Nuclear-fraction proteins in human fibroblasts infected with Sendai virus versus uninfected cells

Human fibroblasts were infected with Sendai virus or left uninfected, and a nuclear fraction was prepared from each. Sendai virus is sensed by RIG-I-like receptors, which signal through MAVS to activate IRF and NF-kB transcription factors and induce interferons and antiviral genes. The study used this fractionation to look for proteins that enter the nucleus during infection, including the CREB coactivators CRTC2 and CRTC3.

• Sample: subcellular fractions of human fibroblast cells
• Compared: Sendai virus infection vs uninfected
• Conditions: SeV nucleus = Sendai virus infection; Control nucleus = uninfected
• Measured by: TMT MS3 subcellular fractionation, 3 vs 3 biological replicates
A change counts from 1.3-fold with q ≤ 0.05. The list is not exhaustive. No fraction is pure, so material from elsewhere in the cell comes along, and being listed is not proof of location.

Of 6992 proteins compared, 80 were higher and 8 lower in “SeV nucleus” than in “Control nucleus”.

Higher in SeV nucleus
{"gene": "F", "protein name": "Fusion glycoprotein F0", "matched species": "Sendai virus", "fold": "16x", "consistent replicates": "3/3"}
{"gene": "ATF3", "protein name": "Cyclic AMP-dependent transcription factor ATF-3", "matched species": "Homo sapiens", "fold": "11x", "consistent replicates": "3/3"}
{"gene": "ISG20", "protein name": "Interferon-stimulated gene 20 kDa protein", "matched species": "Homo sapiens", "fold": "7x", "consistent replicates": "3/3"}
{"gene": "M", "protein name": "Matrix protein", "matched species": "Sendai virus", "fold": "6.1x", "consistent replicates": "3/3"}
{"gene": "OASL", "protein name": "2'-5'-oligoadenylate synthase-like protein", "matched species": "Homo sapiens", "fold": "6.1x", "consistent replicates": "3/3"}
{"gene": "IL6", "protein name": "Interleukin-6", "matched species": "Homo sapiens", "fold": "5.1x", "consistent replicates": "3/3"}
{"gene": "IFIT1", "protein name": "Antiviral innate immune response effector IFIT1", "matched species": "Homo sapiens", "fold": "5x", "consistent replicates": "3/3"}
{"gene": "TRPA1", "protein name": "Transient receptor potential cation channel subfamily A member 1", "matched species": "Homo sapiens", "fold": "4.9x", "consistent replicates": "3/3"}
{"gene": "HN", "protein name": "Hemagglutinin-neuraminidase", "matched species": "Sendai virus", "fold": "4.7x", "consistent replicates": "3/3"}
{"gene": "IRF1", "protein name": "Interferon regulatory factor 1", "matched species": "Homo sapiens", "fold": "4.4x", "consistent replicates": "2/2"}
{"gene": "IFIT3", "protein name": "Interferon-induced protein with tetratricopeptide repeats 3", "matched species": "Homo sapiens", "fold": "3.9x", "consistent replicates": "3/3"}
{"gene": "IFIT2", "protein name": "Interferon-induced protein with tetratricopeptide repeats 2", "matched species": "Homo sapiens", "fold": "3.9x", "consistent replicates": "3/3"}
{"gene": "IFI44", "protein name": "Interferon-induced protein 44", "matched species": "Homo sapiens", "fold": "3.9x", "consistent replicates": "3/3"}
{"gene": "NUAK2", "protein name": "NUAK family SNF1-like kinase 2", "matched species": "Homo sapiens", "fold": "3.8x", "consistent replicates": "2/2"}
{"gene": "P/V/C", "protein name": "Phosphoprotein", "matched species": "Sendai virus", "fold": "3.6x", "consistent replicates": "3/3"}
{"gene": "KLF4", "protein name": "Krueppel-like factor 4", "matched species": "Homo sapiens", "fold": "3.6x", "consistent replicates": "3/3"}
{"gene": "LRRN3", "protein name": "Leucine-rich repeat neuronal protein 3", "matched species": "Homo sapiens", "fold": "3.5x", "consistent replicates": "3/3"}
{"gene": "HERC5", "protein name": "E3 ISG15--protein ligase HERC5", "matched species": "Homo sapiens", "fold": "3.4x", "consistent replicates": "3/3"}
{"gene": "BBC3", "protein name": "Bcl-2-binding component 3, isoforms 1/2", "matched species": "Homo sapiens", "fold": "3.4x", "consistent replicates": "3/3"}
{"gene": "CCL5", "protein name": "C-C motif chemokine 5", "matched species": "Homo sapiens", "fold": "3.3x", "consistent replicates": "3/3"}
{"gene": "TENT5A", "protein name": "Terminal nucleotidyltransferase 5A", "matched species": "Homo sapiens", "fold": "3.2x", "consistent replicates": "3/3"}
{"gene": "TNFAIP3", "protein name": "Tumor necrosis factor alpha-induced protein 3", "matched species": "Homo sapiens", "fold": "3.2x", "consistent replicates": "3/3"}
{"gene": "PTGS2", "protein name": "Prostaglandin G/H synthase 2", "matched species": "Homo sapiens", "fold": "3.2x", "consistent replicates": "3/3"}
{"gene": "IFIH1", "protein name": "Interferon-induced helicase C domain-containing protein 1", "matched species": "Homo sapiens", "fold": "3x", "consistent replicates": "3/3"}
{"gene": "RNF149", "protein name": "E3 ubiquitin-protein ligase RNF149", "matched species": "Homo sapiens", "fold": "2.9x", "consistent replicates": "3/3"}
{"gene": "N", "protein name": "Nucleoprotein", "matched species": "Sendai virus", "fold": "2.9x", "consistent replicates": "3/3"}
{"gene": "OAS1", "protein name": "2'-5'-oligoadenylate synthase 1", "matched species": "Homo sapiens", "fold": "2.8x", "consistent replicates": "2/2"}
{"gene": "IRF9", "protein name": "Interferon regulatory factor 9", "matched species": "Homo sapiens", "fold": "2.8x", "consistent replicates": "3/3"}
{"gene": "IGFBP6", "protein name": "Insulin-like growth factor-binding protein 6", "matched species": "Homo sapiens", "fold": "2.8x", "consistent replicates": "3/3"}
{"gene": "NOCT", "protein name": "Nocturnin", "matched species": "Homo sapiens", "fold": "2.6x", "consistent replicates": "3/3"}
{"gene": "L", "protein name": "RNA-directed RNA polymerase L", "matched species": "Sendai virus", "fold": "2.5x", "consistent replicates": "3/3"}
{"gene": "OAS2", "protein name": "2'-5'-oligoadenylate synthase 2", "matched species": "Homo sapiens", "fold": "2.5x", "consistent replicates": "3/3"}
{"gene": "RELA", "protein name": "Transcription factor p65", "matched species": "Homo sapiens", "fold": "2.4x", "consistent replicates": "3/3"}
{"gene": "TFPI2", "protein name": "Tissue factor pathway inhibitor 2", "matched species": "Homo sapiens", "fold": "2.4x", "consistent replicates": "3/3"}
{"gene": "PTX3", "protein name": "Pentraxin-related protein PTX3", "matched species": "Homo sapiens", "fold": "2.3x", "consistent replicates": "3/3"}
{"gene": "GBP4", "protein name": "Guanylate-binding protein 4", "matched species": "Homo sapiens", "fold": "2.2x", "consistent replicates": "2/2"}
{"gene": "ETV3", "protein name": "ETS translocation variant 3", "matched species": "Homo sapiens", "fold": "2.2x", "consistent replicates": "3/3"}
{"gene": "RELB", "protein name": "Transcription factor RelB", "matched species": "Homo sapiens", "fold": "2.1x", "consistent replicates": "3/3"}
{"gene": "TNIP1", "protein name": "TNFAIP3-interacting protein 1", "matched species": "Homo sapiens", "fold": "2.1x", "consistent replicates": "3/3"}
{"gene": "CEBPD", "protein name": "CCAAT/enhancer-binding protein delta", "matched species": "Homo sapiens", "fold": "2x", "consistent replicates": "3/3"}
{"gene": "RIGI", "protein name": "Antiviral innate immune response receptor RIG-I", "matched species": "Homo sapiens", "fold": "2x", "consistent replicates": "3/3"}
{"gene": "NFKB1", "protein name": "Nuclear factor NF-kappa-B p105 subunit", "matched species": "Homo sapiens", "fold": "2x", "consistent replicates": "3/3"}
{"gene": "JUNB", "protein name": "Transcription factor JunB", "matched species": "Homo sapiens", "fold": "1.9x", "consistent replicates": "3/3"}
{"gene": "EPSTI1", "protein name": "Epithelial-stromal interaction protein 1", "matched species": "Homo sapiens", "fold": "1.9x", "consistent replicates": "3/3"}
{"gene": "CEBPB", "protein name": "CCAAT/enhancer-binding protein beta", "matched species": "Homo sapiens", "fold": "1.9x", "consistent replicates": "3/3"}
{"gene": "DTX3L", "protein name": "E3 ubiquitin-protein ligase DTX3L", "matched species": "Homo sapiens", "fold": "1.9x", "consistent replicates": "3/3"}
{"gene": "REL", "protein name": "Proto-oncogene c-Rel", "matched species": "Homo sapiens", "fold": "1.9x", "consistent replicates": "3/3"}
{"gene": "APOL2", "protein name": "Apolipoprotein L2", "matched species": "Homo sapiens", "fold": "1.9x", "consistent replicates": "3/3"}
{"gene": "TNFAIP2", "protein name": "Tumor necrosis factor alpha-induced protein 2", "matched species": "Homo sapiens", "fold": "1.9x", "consistent replicates": "3/3"}
{"gene": "HERC6", "protein name": "Probable E3 ubiquitin-protein ligase HERC6", "matched species": "Homo sapiens", "fold": "1.9x", "consistent replicates": "3/3"}
{"gene": "ICAM1", "protein name": "Intercellular adhesion molecule 1", "matched species": "Homo sapiens", "fold": "1.9x", "consistent replicates": "3/3"}
{"gene": "ADAMTS4", "protein name": "A disintegrin and metalloproteinase with thrombospondin motifs 4", "matched species": "Homo sapiens", "fold": "1.8x", "consistent replicates": "3/3"}
{"gene": "CRTC3", "protein name": "CREB-regulated transcription coactivator 3", "matched species": "Homo sapiens", "fold": "1.8x", "consistent replicates": "3/3"}
{"gene": "JUN", "protein name": "Transcription factor Jun", "matched species": "Homo sapiens", "fold": "1.8x", "consistent replicates": "3/3"}
{"gene": "PLSCR1", "protein name": "Phospholipid scramblase 1", "matched species": "Homo sapiens", "fold": "1.8x", "consistent replicates": "3/3"}
{"gene": "HIP1R", "protein name": "Huntingtin-interacting protein 1-related protein", "matched species": "Homo sapiens", "fold": "1.7x", "consistent replicates": "3/3"}
{"gene": "PLEKHA4", "protein name": "Pleckstrin homology domain-containing family A member 4", "matched species": "Homo sapiens", "fold": "1.7x", "consistent replicates": "3/3"}
{"gene": "PARP14", "protein name": "Protein mono-ADP-ribosyltransferase PARP14", "matched species": "Homo sapiens", "fold": "1.7x", "consistent replicates": "3/3"}
{"gene": "SOD2", "protein name": "Superoxide dismutase [Mn], mitochondrial", "matched species": "Homo sapiens", "fold": "1.7x", "consistent replicates": "3/3"}
{"gene": "ZC3HAV1", "protein name": "Zinc finger CCCH-type antiviral protein 1", "matched species": "Homo sapiens", "fold": "1.7x", "consistent replicates": "3/3"}
{"gene": "IFI35", "protein name": "Interferon-induced 35 kDa protein", "matched species": "Homo sapiens", "fold": "1.6x", "consistent replicates": "3/3"}
{"gene": "MX1", "protein name": "Interferon-induced GTP-binding protein Mx1", "matched species": "Homo sapiens", "fold": "1.6x", "consistent replicates": "3/3"}
{"gene": "SP110", "protein name": "Sp110 nuclear body protein", "matched species": "Homo sapiens", "fold": "1.6x", "consistent replicates": "3/3"}
{"gene": "DNAJB5", "protein name": "DnaJ homolog subfamily B member 5", "matched species": "Homo sapiens", "fold": "1.6x", "consistent replicates": "3/3"}
{"gene": "NFKB2", "protein name": "Nuclear factor NF-kappa-B p100 subunit", "matched species": "Homo sapiens", "fold": "1.6x", "consistent replicates": "3/3"}
{"gene": "NRP2", "protein name": "Neuropilin-2", "matched species": "Homo sapiens", "fold": "1.6x", "consistent replicates": "3/3"}
{"gene": "LRIG3", "protein name": "Leucine-rich repeats and immunoglobulin-like domains protein 3", "matched species": "Homo sapiens", "fold": "1.6x", "consistent replicates": "3/3"}
{"gene": "ZNFX1", "protein name": "NFX1-type zinc finger-containing protein 1", "matched species": "Homo sapiens", "fold": "1.6x", "consistent replicates": "3/3"}
{"gene": "NMI", "protein name": "N-myc-interactor", "matched species": "Homo sapiens", "fold": "1.6x", "consistent replicates": "3/3"}
{"gene": "MCL1", "protein name": "Induced myeloid leukemia cell differentiation protein Mcl-1", "matched species": "Homo sapiens", "fold": "1.6x", "consistent replicates": "3/3"}
{"gene": "HELZ2", "protein name": "3'-5' exoribonuclease HELZ2", "matched species": "Homo sapiens", "fold": "1.6x", "consistent replicates": "3/3"}
{"gene": "IFIT5", "protein name": "Interferon-induced protein with tetratricopeptide repeats 5", "matched species": "Homo sapiens", "fold": "1.5x", "consistent replicates": "3/3"}
{"gene": "ZFP36", "protein name": "mRNA decay activator protein ZFP36", "matched species": "Homo sapiens", "fold": "1.5x", "consistent replicates": "3/3"}
{"gene": "ELF1", "protein name": "ETS-related transcription factor Elf-1", "matched species": "Homo sapiens", "fold": "1.5x", "consistent replicates": "3/3"}
{"gene": "PRSS23", "protein name": "Serine protease 23", "matched species": "Homo sapiens", "fold": "1.5x", "consistent replicates": "3/3"}
{"gene": "GINM1", "protein name": "Glycoprotein integral membrane protein 1", "matched species": "Homo sapiens", "fold": "1.4x", "consistent replicates": "3/3"}
{"gene": "SAMD9", "protein name": "Sterile alpha motif domain-containing protein 9", "matched species": "Homo sapiens", "fold": "1.4x", "consistent replicates": "3/3"}
{"gene": "HSPB1", "protein name": "Heat shock protein beta-1", "matched species": "Homo sapiens", "fold": "1.4x", "consistent replicates": "3/3"}
{"gene": "STAT2", "protein name": "Signal transducer and activator of transcription 2", "matched species": "Homo sapiens", "fold": "1.4x", "consistent replicates": "3/3"}
{"gene": "OSBPL3", "protein name": "Oxysterol-binding protein-related protein 3", "matched species": "Homo sapiens", "fold": "1.4x", "consistent replicates": "3/3"}

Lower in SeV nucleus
{"gene name": "SNAI2", "protein": "Zinc finger protein SNAI2", "fold": "2x", "consistent replicates": "2/2"}
{"gene name": "CDC25B", "protein": "M-phase inducer phosphatase 2", "fold": "1.8x", "consistent replicates": "3/3"}
{"gene name": "ID1", "protein": "DNA-binding protein inhibitor ID-1", "fold": "1.6x", "consistent replicates": "3/3"}
{"gene name": "ADAMTS1", "protein": "A disintegrin and metalloproteinase with thrombospondin motifs 1", "fold": "1.6x", "consistent replicates": "3/3"}
{"gene name": "MAVS", "protein": "Mitochondrial antiviral-signaling protein", "fold": "1.6x", "consistent replicates": "3/3"}
{"gene name": "RGS3", "protein": "Regulator of G-protein signaling 3", "fold": "1.5x", "consistent replicates": "3/3"}
{"gene name": "VASN", "protein": "Vasorin", "fold": "1.5x", "consistent replicates": "3/3"}
{"gene name": "PDGFRA", "protein": "Platelet-derived growth factor receptor alpha", "fold": "1.4x", "consistent replicates": "3/3"}

Sendai virus proteins (F, M, HN, P/V/C and N) rise strongly with infection, together with a strong interferon-stimulated set (IFIT1/2/3, OASL, ISG20, HERC5, IFI44, OAS1, IFIH1) and NF-kB targets such as TNFAIP3, RELB and NFKB2. Prostaglandin G/H synthase 2 (COX-2) and ATF3 also rise. The nuclear fraction is crude, so secreted and cytoplasmic proteins such as IL-6 and CCL5 mostly reflect induced expression in the cell rather than nuclear entry.